# Nop17l (Protein kintoun), Drosophila melanogaster

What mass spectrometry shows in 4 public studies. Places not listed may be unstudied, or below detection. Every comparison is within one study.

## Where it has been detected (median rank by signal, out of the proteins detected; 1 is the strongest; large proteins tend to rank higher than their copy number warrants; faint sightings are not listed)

• testis [rank 1300 of 5700 (1 study)]
• S2R+ cells [rank 2500 of 4200 (1 study)]
• prepupa [rank 4400 of 6900 (1 study)]

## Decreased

• P. entomophila infection (16 h) vs uninfected — dissected guts of adult female Drosophila melanogaster — 1.9-fold (n=5)